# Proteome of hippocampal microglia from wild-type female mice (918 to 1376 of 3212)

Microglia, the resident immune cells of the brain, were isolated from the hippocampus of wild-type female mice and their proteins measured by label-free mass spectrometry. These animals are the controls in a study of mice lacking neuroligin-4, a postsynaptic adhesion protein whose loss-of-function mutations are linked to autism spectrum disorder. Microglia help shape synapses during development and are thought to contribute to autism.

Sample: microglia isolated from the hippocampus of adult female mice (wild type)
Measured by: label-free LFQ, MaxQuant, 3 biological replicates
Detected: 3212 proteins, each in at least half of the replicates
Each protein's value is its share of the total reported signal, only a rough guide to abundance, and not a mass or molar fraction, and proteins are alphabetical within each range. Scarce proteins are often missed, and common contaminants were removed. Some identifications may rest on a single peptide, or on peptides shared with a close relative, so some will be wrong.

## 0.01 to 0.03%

Aars1
Abhd14b
Abi1
Acbd3
Acin1
Acot13
Acox3
Acsf2
Adap2
Ahsa1
Aimp1
Akr7a2
Aldh5a1
Aldoc
Alox5
Ankfy1
Ap1m1
Ap3b1
Apip
Apmap
Arf4
Arhgap1
Arhgap45
Arhgef6
Arl8b
Arsg
As3mt
Atox1
Atp1a3
Atp2b1
Atp2b2
Atp5f1e
Atp5mf
Atp5mg
Atp6v0a1
B2m
Bcas2
Bcat2
Blvrb
Bsg
Btf3l4
Bzw1
C1qa
C1qc
Cab39
Cacybp
Cald1
Camk2a
Capn2
Casp8
Cbr3
Cbx1
Cbx5
Ccar2
Ccdc22
Ccdc47
Ccdc93
Cd2ap
Cd9
Cfl2
Chchd3
Chdh
Cisd1
Ckap5
Ckmt1
Clasp2
Clic4
Clip1
Cltb
Clybl
Cnbp
Cnp
Commd10
Commd9
Copg1
Cops2
Cops3
Cops5
Cops6
Coro1c
Cox6a1
Cox6c
Cpne1
Cpt1a
Creg1
Crip2
Crk
Cryba4
Cryz
Cryzl2
Csde1
Csf1r
Csk
Csnk2b
Csrp1
Cstb
Ctbp1
Ctbp2
Ctnnb1
Ctsf
Cul4b
Cul5
Cyb5a
Cyb5b
Cyth4
Dab2
Dcxr
Ddx21
Ddx46
Ddx6
Dhrs1
Dlg1
Dnajc13
Dnajc8
Dnm1l
Dnpep
Dock10
Ech1
Ehd2
Eif1
Eif3d
Eif3e
Eif3h
Eif3j1/Eif3j2
Eif3m
Eif4a2
Eif4g1
Eloc
Endod1
Enoph1
Entpd1
FAM120A
Fam98b
Farsa
Farsb
Fasn
Fbl
Fcrl2
Fen1
Fermt2
Fis1
Fkbp3
Fmnl1
G3bp1
G3bp2
Galk2
Galm
Ganc
Gar1
Gars1
Gart
Gbe1
Gbp9
Gcn1
Get3
Git2
Glg1
Glrx
Gls
Gmfg
Gna13
Gnaq
Gnas
Golga2
Gpd1
Gps1
Grb2
Grhpr
Gsdmd
Gsr
Gstk1
Gsto1
Gusb
Hars1
Hck
Hcls1
Hint1
Hmgcl
Hnmt
Hnrnpdl
Hnrnph3
Hsbp1
Hsd17b12
Hspa12b
Hspb1
Hsph1
Iars1
Iars2
Ids
Ighg/Ighg2a
Ipo7
Iqgap2
Isyna1
Itga6
Itgb5
Itpa
Itpr1
Kars1
Kcnj13
Kpna1
Kras
Ktn1
Lactb
Lactb2
Lamtor1
Lamtor2
Lamtor3
Lbr
Lgals3bp
Lgals9
Lin7c
Lman1
Lsm3
Lsm4
Lsm6
Lsm7
Lsm8
Luc7l2
Luc7l3
M6pr
Magoh/Magohb
Man2b1
Manba
Maoa
Map2k1
Map4
Mapk14
Mapre2
Mat2a
Mccc1
Mcts1
Mdp1
Me1
Mecr
Metap2
Mrc1
Msi2
Mta2
Mtarc2
Mtrex
Mybbp1a
Mycbp
Myef2
Myg1
Myl9
Mylk
Myo1f
Myof
Ndrg2
Ndufa12
Ndufa13
Ndufa4
Ndufa5
Ndufa6
Ndufab1
Ndufb9
Ndufs4
Ndufs5
Ndufs8
Nherf2
Nipsnap3b
Nisch
Nit1
Nme1
Nmi
Nop56
Nop58
Npepl1
Nt5c
Nudc
Nup205
Nup214
Nup62
Otub1
P4ha1
Pabpn1
Pafah1b1
Paics
Pak2
Pald1
Parvg
Pcyox1
Pdlim5
Pfdn5
Pfkp
Pgls
Pgm3
Pgp
Pitrm1
Plcd1
Plpbp
Pnkp
Polr2a
Por
Ppid
Ppm1f
Ppm1g
Ppp1r12a
Ppp1r21
Ppp2r2a
Ppp3ca
Ppp3r1
Prex1
Prkcb
Prkcd
Prrc1
Prxl2a
Psat1
Psmb2
Psmb6
Psmb7
Psmc5
Psmd14
Psmd5
Psmd9
Pspc1
Ptgds
Ptpa
Ptpn11
Ptprc
Purb
Pycard
Qars1
QNG1
Rab10
Rab18
Rab1b
Rab21
Rab3il1
Rab5a
Rab5b
Rab8a
Rab8b
Rad23b
Rae1
Rangap1
Rars1
Raver1
Rbm14
Rbm25
Rdx
Renbp
Rida
Rpe
Rpl10a
Rpl13
Rpl17
Rpl18
Rpl18a
Rpl32
Rpl8
Rpl9
Rprd1b
Rps15a
Rps16
Rps20
Rps5
Rps6
Rps9
Ruvbl1
Ruvbl2
S100a1
S100a13
Sae1
Sar1a
Sar1b
Sarnp
Sbds
Scarb2
Scp2
Scpep1
Sec22b
Sec24c
Selenbp1/Selenbp2
Septin11
Septin9
Serpinb9
Sf3b2
Sf3b4
Sfxn3
Sh3bp1
Sh3glb1
Sh3kbp1
Skic8
Smap2
Smarca5
Smarcd2
Smarce1
Smpd1
Smu1
Snrnp40
Snrpe
Snrpf
Snx18
Snx3
Snx6
Sorbs2
Specc1
Srm
Srp54
Srp68
Srp72
Srrt
Srsf11
Srsf5
Ssrp1
Stag2
Stat1
Stat3
Stoml2
Swap70
Syt1
Tagln2
Tars1
Tbca
Thop1
Tial1
Tiprl
Tm9sf3
Tmed2
Tmod3
Tnfaip8l2
Tns1
Tns3
Tomm34
Tomm70
Tor1aip1
Tpp2
Tpt1
Tra2b
Trap1
Tsnax
Tuba4a
Twf1
Txndc12
Txndc17
Txndc5
Txnrd1
Ube2m
Ube2v1/Ube2v2
Ufl1
Ufm1
Usp9x
Vasp
Vat1
Vdac3
Vps26b
Vps29
Vps35l
Xpnpep1
Xrn2
Ykt6
Znf512

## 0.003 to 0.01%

Btf3
Mccc2
Nup133
Ptma
Rnps1
Sgta